Bacteroides thetaiotaomicron BT_2625, SusD homolog

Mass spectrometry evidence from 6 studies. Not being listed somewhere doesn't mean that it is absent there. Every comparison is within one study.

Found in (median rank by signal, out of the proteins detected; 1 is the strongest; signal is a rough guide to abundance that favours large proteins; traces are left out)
* cultured cells: no. 540 of 1800 (2 studies, 220 to 850)

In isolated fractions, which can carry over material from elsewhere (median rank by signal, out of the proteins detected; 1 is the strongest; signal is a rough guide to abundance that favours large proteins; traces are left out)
* cultured cells, outer membrane vesicles: no. 160 of 760 (1 study)
* cultured cells, membranes: no. 920 of 3200 (1 study)

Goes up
* Bacteroides thetaiotaomicron grown anaerobically in mGAM medium | co-culture with Agathobacter rectalis vs mono-culture | 1.7× (n=4)
* whole cells of Bacteroides thetaiotaomicron VPI-5482 | rokA (glucokinase) deletion vs wild type | 7.5× (n=5)
* whole cells of Bacteroides thetaiotaomicron VPI-5482 | rokA deletion in ppGpp0 background vs ppGpp0 alone | 15× (n=6)

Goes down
* Bacteroides thetaiotaomicron VPI-5482 cultures in minimal medium | egg-white protein vs yeast protein as sole carbon source | 64× (n=4)
* outer membrane vesicles from cultures of Bacteroides thetaiotaomicron VPI-5482 | glucose-6-phosphate dehydrogenase (BT1221) deletion vs wild type | 3.1× (n=5)
* whole cells of Bacteroides thetaiotaomicron VPI-5482 | BT1221 (G6PDH) deletion vs wild type | 1.5× (n=6)